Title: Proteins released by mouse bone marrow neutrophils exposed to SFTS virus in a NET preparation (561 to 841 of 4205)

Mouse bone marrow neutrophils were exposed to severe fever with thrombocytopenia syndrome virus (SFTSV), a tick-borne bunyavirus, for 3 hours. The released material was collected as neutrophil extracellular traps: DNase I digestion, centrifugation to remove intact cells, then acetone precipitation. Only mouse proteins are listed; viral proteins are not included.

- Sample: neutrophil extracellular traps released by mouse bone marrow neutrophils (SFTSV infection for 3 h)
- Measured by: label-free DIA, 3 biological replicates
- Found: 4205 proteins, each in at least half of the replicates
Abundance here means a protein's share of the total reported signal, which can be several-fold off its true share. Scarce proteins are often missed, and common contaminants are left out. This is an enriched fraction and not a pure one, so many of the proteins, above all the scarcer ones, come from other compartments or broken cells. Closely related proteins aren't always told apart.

Rank,Gene,Description,Share (%),Found in
561,Pafah1b1,Platelet-activating factor acetylhydrolase IB subunit beta,0.021,3/3
562,Arcn1,Coatomer subunit delta,0.021,3/3
563,Cmpk1,UMP-CMP kinase,0.021,3/3
564,Dnm2,Dynamin-2,0.021,3/3
565,Cdc42,Cell division control protein 42 homolog,0.021,3/3
566,Psmc1,26S proteasome regulatory subunit 4,0.021,3/3
567,Tgfbi,Transforming growth factor-beta-induced protein ig-h3,0.021,3/3
568,Dtymk,Thymidylate kinase,0.021,3/3
569,Dek,Protein DEK,0.021,3/3
570,Rsu1,Ras suppressor protein 1,0.021,3/3
571,Pgm2,Phosphopentomutase,0.021,3/3
572,Atp1a1,Sodium/potassium-transporting ATPase subunit alpha-1,0.021,3/3
573,Bicra,BRD4-interacting chromatin-remodeling complex-associated protein,0.021,2/3
574,Lsm8,U6 snRNA-associated Sm-like protein LSm8,0.021,3/3
575,Septin7,Septin-7,0.021,3/3
576,Ddx6,Probable ATP-dependent RNA helicase DDX6,0.021,3/3
577,Gys1,"Glycogen [starch] synthase, muscle",0.021,3/3
578,Afg2a,ATPase family gene 2 protein homolog A,0.021,3/3
579,Pitpna,Phosphatidylinositol transfer protein alpha isoform,0.021,3/3
580,Ap1b1/Ap2b1,AP-1 complex subunit beta-1,0.02,3/3
581,Arhgap1,Rho GTPase-activating protein 1,0.02,3/3
582,Sptbn1,"Spectrin beta chain, non-erythrocytic 1",0.02,3/3
583,Ca2,Carbonic anhydrase 2,0.02,3/3
584,Nudt3,Diphosphoinositol polyphosphate phosphohydrolase 1,0.02,3/3
585,Tnfaip8l2,Tumor necrosis factor alpha-induced protein 8-like protein 2,0.02,3/3
586,Ctps1,CTP synthase 1,0.02,3/3
587,Snrnp70,U1 small nuclear ribonucleoprotein 70 kDa,0.02,3/3
588,Tpm4,Tropomyosin alpha-4 chain,0.02,3/3
589,Prkcd,Protein kinase C delta type,0.02,3/3
590,Actn2,Alpha-actinin-2,0.02,3/3
591,Dazap1,DAZ-associated protein 1,0.02,3/3
592,Slpi,Antileukoproteinase,0.02,3/3
593,Srsf2,Serine/arginine-rich splicing factor 2,0.02,3/3
594,Pfkfb2/Pfkfb1/Pfkfb4,"6-phosphofructo-2-kinase/fructose-2,6-bisphosphatase 2",0.02,3/3
595,Atp5f1a,"ATP synthase F(1) complex subunit alpha, mitochondrial",0.02,3/3
596,Snx18,Sorting nexin-18,0.02,3/3
597,Aldh1a7/Aldh1a1,"Aldehyde dehydrogenase, cytosolic 1",0.02,3/3
598,Zfp207,Zinc finger protein 207,0.02,3/3
599,Cfp,Properdin,0.02,3/3
600,Rad23b,UV excision repair protein RAD23 homolog B,0.02,3/3
601,Nudc,Nuclear migration protein nudC,0.02,3/3
602,Eif3a,Eukaryotic translation initiation factor 3 subunit A,0.02,3/3
603,Ctsd,Cathepsin D,0.02,3/3
604,Grn,Progranulin,0.02,3/3
605,Ahnak,AHNAK nucleoprotein (desmoyokin),0.02,3/3
606,Cs,"Citrate synthase, mitochondrial",0.02,3/3
607,Magoh,Protein mago nashi homolog,0.02,3/3
608,Ruvbl1,RuvB-like 1,0.02,3/3
609,Hck,Tyrosine-protein kinase HCK,0.02,3/3
610,Gmfb,Glia maturation factor beta,0.019,3/3
611,Cab39,Calcium-binding protein 39,0.019,3/3
612,Ruvbl2,RuvB-like 2,0.019,3/3
613,Nono,Non-POU domain-containing octamer-binding protein,0.019,3/3
614,Rbmx,"RNA-binding motif protein, X chromosome",0.019,3/3
615,Rps21,Small ribosomal subunit protein eS21,0.019,3/3
616,Fubp1,Far upstream element-binding protein 1,0.019,3/3
617,Rdx,Radixin,0.019,3/3
618,Eif3f,Eukaryotic translation initiation factor 3 subunit F,0.019,3/3
619,Dhx9,ATP-dependent RNA helicase A,0.019,3/3
620,Rpl23,Large ribosomal subunit protein uL14,0.019,3/3
621,Rab21,Ras-related protein Rab-21,0.019,3/3
622,Psmb8,Proteasome subunit beta type-8,0.019,3/3
623,Rpl27,Large ribosomal subunit protein eL27,0.019,3/3
624,Mat2a,S-adenosylmethionine synthase isoform type-2,0.019,3/3
625,Gnai2,Guanine nucleotide-binding protein G(i) subunit alpha-2,0.019,3/3
626,Prdm10,PR domain zinc finger protein 10,0.019,3/3
627,Hnrnph1,Heterogeneous nuclear ribonucleoprotein H,0.019,3/3
628,C7,Complement component C7,0.019,3/3
629,Pnrc1,Proline-rich nuclear receptor coactivator 1,0.019,3/3
630,Rplp0,Large ribosomal subunit protein uL10,0.019,3/3
631,Itgb2l,Integrin beta-2-like protein,0.019,3/3
632,Bzw1,eIF5-mimic protein 2,0.019,3/3
633,Coro1c,Coronin-1C,0.019,3/3
634,Psmd1,26S proteasome non-ATPase regulatory subunit 1,0.019,3/3
635,Chmp1b1/Chmp1b2,Charged multivesicular body protein 1B1,0.019,3/3
636,Lsm4,U6 snRNA-associated Sm-like protein LSm4,0.019,3/3
637,Pdcd5,Programmed cell death protein 5,0.019,3/3
638,Dennd5a,DENN domain-containing protein 5A,0.019,3/3
639,Diaph1,Protein diaphanous homolog 1,0.019,3/3
640,Snrpd1,Small nuclear ribonucleoprotein Sm D1,0.019,3/3
641,Tcn2,Transcobalamin-2,0.019,3/3
642,Apoe,Apolipoprotein E,0.019,3/3
643,Skp1,S-phase kinase-associated protein 1,0.019,3/3
644,Ly6c2,Lymphocyte antigen 6C2,0.019,3/3
645,Rps7,Small ribosomal subunit protein eS7,0.019,3/3
646,Cox6b1,Cytochrome c oxidase subunit 6B1,0.018,3/3
647,Npc2,NPC intracellular cholesterol transporter 2,0.018,3/3
648,Eif3c,Eukaryotic translation initiation factor 3 subunit C,0.018,3/3
649,Srm,Spermidine synthase,0.018,3/3
650,Creg1,Protein CREG1,0.018,3/3
651,Ear1,Eosinophil cationic protein 1,0.018,3/3
652,Fus,RNA-binding protein FUS,0.018,3/3
653,Ptges3,Prostaglandin E synthase 3,0.018,3/3
654,Vav1,Proto-oncogene vav,0.018,3/3
655,Thbs4,Thrombospondin-4,0.018,3/3
656,Gmps,GMP synthase [glutamine-hydrolyzing],0.018,3/3
657,Usp14,Ubiquitin carboxyl-terminal hydrolase 14,0.018,3/3
658,Tfg,TFG protein,0.018,3/3
659,Rpl34,Large ribosomal subunit protein eL34,0.018,3/3
660,Ppil1,Peptidyl-prolyl cis-trans isomerase-like 1,0.018,3/3
661,Rbm8a,RNA-binding protein 8A,0.018,3/3
662,Pfkfb4,"6-phosphofructo-2-kinase/fructose-2,6-bisphosphatase 4",0.018,3/3
663,Rgn,Regucalcin,0.018,3/3
664,Trim28,Transcription intermediary factor 1-beta,0.018,3/3
665,Gm45837,Phosphodiesterase,0.018,3/3
666,Gnb2,Guanine nucleotide-binding protein G(I)/G(S)/G(T) subunit beta-2,0.018,3/3
667,Rpl35a,Large ribosomal subunit protein eL33,0.018,3/3
668,Aldh9a1,4-trimethylaminobutyraldehyde dehydrogenase,0.018,3/3
669,Lyz1,Lysozyme C-1,0.018,3/3
670,Glo1,Lactoylglutathione lyase,0.018,3/3
671,Fdps,Farnesyl pyrophosphate synthase,0.018,3/3
672,Tbcb,Tubulin-folding cofactor B,0.018,3/3
673,Psmd2,26S proteasome non-ATPase regulatory subunit 2,0.018,3/3
674,Ptx3,Pentraxin-related protein PTX3,0.018,3/3
675,Cope,Coatomer subunit epsilon,0.018,3/3
676,Sec23a,Protein transport protein Sec23A,0.018,3/3
677,Psmd14,26S proteasome non-ATPase regulatory subunit 14,0.018,3/3
678,Blvra,Biliverdin reductase A,0.018,3/3
679,Acyp1,Acylphosphatase-1,0.018,3/3
680,Eif3k,Eukaryotic translation initiation factor 3 subunit K,0.018,3/3
681,Glipr2,Golgi-associated plant pathogenesis-related protein 1,0.017,3/3
682,Pdcd6ip,Programmed cell death 6-interacting protein,0.017,3/3
683,Alox5,Polyunsaturated fatty acid 5-lipoxygenase,0.017,3/3
684,Hnrnpul2,Heterogeneous nuclear ribonucleoprotein U-like protein 2,0.017,3/3
685,Pak2,Serine/threonine-protein kinase PAK 2,0.017,3/3
686,Stxbp2,Syntaxin-binding protein 2,0.017,3/3
687,Pacsin2,Protein kinase C and casein kinase substrate in neurons protein 2,0.017,3/3
688,Fam107b,Protein FAM107B,0.017,3/3
689,Tcea1,Transcription elongation factor A protein 1,0.017,3/3
690,Cbx3,Chromobox protein homolog 3,0.017,3/3
691,Gmppb,Mannose-1-phosphate guanylyltransferase catalytic subunit beta,0.017,3/3
692,Rpl23a,Large ribosomal subunit protein uL23,0.017,3/3
693,Rps15a,Small ribosomal subunit protein uS8,0.017,3/3
694,Txnl1,Thioredoxin-like protein 1,0.017,3/3
695,Pls3,Plastin-3,0.017,3/3
696,Cfi,Complement factor I,0.017,3/3
697,Sarnp,SAP domain-containing ribonucleoprotein,0.017,3/3
698,Ptbp3,Polypyrimidine tract-binding protein 3,0.017,3/3
699,Ssrp1,FACT complex subunit SSRP1,0.017,3/3
700,Ganab,Neutral alpha-glucosidase AB,0.017,3/3
701,Clic4,Chloride intracellular channel protein 4,0.017,3/3
702,Crtc2,CREB-regulated transcription coactivator 2,0.017,3/3
703,Septin9,Septin-9,0.017,3/3
704,Pcyt1a,Choline-phosphate cytidylyltransferase A,0.017,3/3
705,Tmod3,Tropomodulin-3,0.017,3/3
706,Gsdmd,Gasdermin-D,0.017,3/3
707,H1-2,Histone H1.2,0.017,3/3
708,Rrm1,Ribonucleoside-diphosphate reductase large subunit,0.017,3/3
709,Tbca,Tubulin-specific chaperone A,0.017,3/3
710,Psmd7,26S proteasome non-ATPase regulatory subunit 7,0.017,3/3
711,Csnk2b,Casein kinase II subunit beta,0.016,3/3
712,Rpl31,Large ribosomal subunit protein eL31,0.016,3/3
713,Asah1,Acid ceramidase,0.016,3/3
714,Tardbp,TAR DNA-binding protein 43,0.016,3/3
715,Scfd1,Sec1 family domain-containing protein 1,0.016,3/3
716,Rab14,Ras-related protein Rab-14,0.016,3/3
717,Cyth4,Cytohesin-4,0.016,3/3
718,Rps13,Small ribosomal subunit protein uS15,0.016,3/3
719,Arhgap25,Rho GTPase-activating protein 25,0.016,3/3
720,Eif2s3x/Eif2s3y,"Eukaryotic translation initiation factor 2 subunit 3, X-linked",0.016,3/3
721,Chmp4b,Charged multivesicular body protein 4b,0.016,3/3
722,Eif3b,Eukaryotic translation initiation factor 3 subunit B,0.016,3/3
723,Rpl10,Large ribosomal subunit protein uL16,0.016,3/3
724,Selenbp1,Methanethiol oxidase,0.016,3/3
725,Mapk3,Mitogen-activated protein kinase 3,0.016,3/3
726,Wipf1,WAS/WASL-interacting protein family member 1,0.016,3/3
727,Ddt,D-dopachrome decarboxylase,0.016,3/3
728,Niban1,Protein Niban 1,0.016,3/3
729,Lims1,LIM and senescent cell antigen-like-containing domain protein 1,0.016,3/3
730,Fkbp4,Peptidyl-prolyl cis-trans isomerase FKBP4,0.016,3/3
731,Sash3,SAM and SH3 domain-containing protein 3,0.016,3/3
732,Stap1,Signal-transducing adaptor protein 1,0.016,3/3
733,Mical1,[F-actin]-monooxygenase MICAL1,0.016,3/3
734,Adsl,Adenylosuccinate lyase,0.016,3/3
735,Ewsr1,RNA-binding protein EWS,0.016,3/3
736,Blvrb,Flavin reductase (NADPH),0.016,3/3
737,Ethe1,"Persulfide dioxygenase ETHE1, mitochondrial",0.016,3/3
738,Hmga1,High mobility group protein HMG-I/HMG-Y,0.016,3/3
739,Ranbp1,Ran-specific GTPase-activating protein,0.015,3/3
740,Alox5ap,Arachidonate 5-lipoxygenase-activating protein,0.015,3/3
741,Stk10,Serine/threonine-protein kinase 10,0.015,3/3
742,Eppk1/Plec,Epiplakin,0.015,3/3
743,Ap2m1,AP-2 complex subunit mu,0.015,3/3
744,Wbp2,WW domain-binding protein 2,0.015,3/3
745,Ckb,Creatine kinase B-type,0.015,3/3
746,Was,Actin nucleation-promoting factor WAS,0.015,3/3
747,Cops4,COP9 signalosome complex subunit 4,0.015,3/3
748,Hnrnpa0,Heterogeneous nuclear ribonucleoprotein A0,0.015,3/3
749,Anxa4,Annexin A4,0.015,3/3
750,Xpo1,Exportin-1,0.015,3/3
751,Col6a1,Collagen alpha-1(VI) chain,0.015,3/3
752,Apoa1,Apolipoprotein A-I,0.015,3/3
753,Dync1h1,Cytoplasmic dynein 1 heavy chain 1,0.015,3/3
754,Slk,STE20-like serine/threonine-protein kinase,0.015,3/3
755,Hmgn2,Non-histone chromosomal protein HMG-17,0.015,3/3
756,Eif2a,Eukaryotic translation initiation factor 2A,0.015,3/3
757,Syf2,Pre-mRNA-splicing factor SYF2,0.015,3/3
758,Api5,Apoptosis inhibitor 5,0.015,3/3
759,Pstpip1,Proline-serine-threonine phosphatase-interacting protein 1,0.015,3/3
760,Aldh3b1,Aldehyde dehydrogenase family 3 member B1,0.015,3/3
761,Prpf19,Pre-mRNA-processing factor 19,0.015,3/3
762,Wasf2,Actin-binding protein WASF2,0.015,3/3
763,Cbl,E3 ubiquitin-protein ligase CBL,0.015,3/3
764,Crkl,Crk-like protein,0.015,3/3
765,Ostc,Oligosaccharyltransferase complex subunit OSTC,0.015,3/3
766,Atic,Bifunctional purine biosynthesis protein ATIC,0.015,3/3
767,Arhgef1,Rho guanine nucleotide exchange factor 1,0.015,3/3
768,Il1r2,Interleukin-1 receptor type 2,0.015,3/3
769,Egfr,Epidermal growth factor receptor,0.015,3/3
770,U2af2,Splicing factor U2AF 65 kDa subunit,0.015,3/3
771,G3bp1,Ras GTPase-activating protein-binding protein 1,0.015,3/3
772,Ap2b1,AP-2 complex subunit beta,0.015,3/3
773,Plaa,Phospholipase A-2-activating protein,0.015,3/3
774,Ampd2,AMP deaminase 2,0.015,3/3
775,Tg,Thyroglobulin,0.015,3/3
776,Rpl24,Large ribosomal subunit protein eL24,0.015,3/3
777,Hars1,"Histidine--tRNA ligase, cytoplasmic",0.015,3/3
778,Mthfd1,"C-1-tetrahydrofolate synthase, cytoplasmic",0.015,3/3
779,Psmc2,26S proteasome regulatory subunit 7,0.015,3/3
780,Kars1,Lysine--tRNA ligase,0.014,3/3
781,Adh5,Alcohol dehydrogenase class-3,0.014,3/3
782,Supt16h,FACT complex subunit SPT16,0.014,3/3
783,Psmd11,26S proteasome non-ATPase regulatory subunit 11,0.014,3/3
784,Tgfb2,Transforming growth factor beta-2 proprotein,0.014,3/3
785,Psmb3,Proteasome subunit beta type-3,0.014,3/3
786,Ero1a,ERO1-like protein alpha,0.014,3/3
787,Agl,Glycogen debranching enzyme,0.014,3/3
788,Nt5c2,Cytosolic purine 5'-nucleotidase,0.014,3/3
789,Blmh,Bleomycin hydrolase,0.014,3/3
790,Csnk2a1,Casein kinase II subunit alpha,0.014,3/3
791,Ubl5,Ubiquitin-like protein 5,0.014,3/3
792,Slfn1,Schlafen family member 1,0.014,3/3
793,Rps6ka1,Ribosomal protein S6 kinase alpha-1,0.014,3/3
794,Ppp2r1b,Serine/threonine-protein phosphatase 2A 65 kDa regulatory subunit A beta isoform,0.014,3/3
795,Ola1,Obg-like ATPase 1,0.014,3/3
796,Eif4h,Eukaryotic translation initiation factor 4H,0.014,3/3
797,Fbl,rRNA 2'-O-methyltransferase fibrillarin,0.014,3/3
798,Pfdn6,Prefoldin subunit 6,0.014,3/3
799,Apbb1ip,Amyloid beta A4 precursor protein-binding family B member 1-interacting protein,0.014,3/3
800,Cpsf6,Cleavage and polyadenylation specificity factor subunit 6,0.014,3/3
801,Sf3b1,Splicing factor 3B subunit 1,0.014,3/3
802,Hspa9,"Stress-70 protein, mitochondrial",0.014,3/3
803,Oxsr1,Serine/threonine-protein kinase OSR1,0.014,3/3
804,Ist1,IST1 homolog,0.014,3/3
805,Psmd13,26S proteasome non-ATPase regulatory subunit 13,0.014,3/3
806,Txndc5,Thioredoxin domain-containing protein 5,0.014,3/3
807,Ppp1r12a,Protein phosphatase 1 regulatory subunit 12A,0.014,3/3
808,Sh3kbp1,SH3 domain-containing kinase-binding protein 1,0.014,3/3
809,Mcm3,DNA replication licensing factor MCM3,0.014,3/3
810,Hmgb3,High mobility group protein B3,0.014,3/3
811,Apobr,Apolipoprotein B receptor,0.014,3/3
812,Prmt1,Protein arginine N-methyltransferase 1,0.014,3/3
813,Pts,6-pyruvoyl tetrahydrobiopterin synthase,0.014,3/3
814,Flnb,Filamin-B,0.014,3/3
815,Stk4,Serine/threonine-protein kinase 4,0.014,3/3
816,Gnpda1,Glucosamine-6-phosphate deaminase 1,0.014,3/3
817,Flnc,Filamin-C,0.014,3/3
818,Glod4,Glyoxalase domain-containing protein 4,0.014,3/3
819,Col4a2,Collagen alpha-2(IV) chain,0.014,3/3
820,Nadk,NAD kinase,0.014,3/3
821,Acp5,Tartrate-resistant acid phosphatase type 5,0.014,3/3
822,Rpl36a,Large ribosomal subunit protein eL42,0.014,3/3
823,Mob1a,MOB kinase activator 1A,0.014,3/3
824,Glud1,"Glutamate dehydrogenase 1, mitochondrial",0.014,3/3
825,Purb,Transcriptional regulator protein Pur-beta,0.014,3/3
826,Slc16a3,Monocarboxylate transporter 4,0.014,3/3
827,Sbds,Ribosome maturation protein SBDS,0.014,3/3
828,Il1rn,Interleukin-1 receptor antagonist protein,0.014,3/3
829,Ipo7,Importin-7,0.014,3/3
830,Gpc4,Glypican-4,0.014,3/3
831,Kyat3,Kynurenine--oxoglutarate transaminase 3,0.014,2/3
832,Myo9b,Unconventional myosin-IXb,0.014,3/3
833,Loxl1,Lysyl oxidase homolog 1,0.014,3/3
834,Add3,Gamma-adducin,0.014,3/3
835,Pafah1b3,Platelet-activating factor acetylhydrolase IB subunit alpha1,0.014,3/3
836,Dhx15,ATP-dependent RNA helicase DHX15,0.013,3/3
837,Copg1,Coatomer subunit gamma-1,0.013,3/3
838,Gspt1,Eukaryotic peptide chain release factor GTP-binding subunit ERF3A,0.013,3/3
839,Gfpt1,Glutamine--fructose-6-phosphate aminotransferase [isomerizing] 1,0.013,3/3
840,Ppid,Peptidyl-prolyl cis-trans isomerase D,0.013,3/3
841,Psmb10,Proteasome subunit beta type-10,0.013,3/3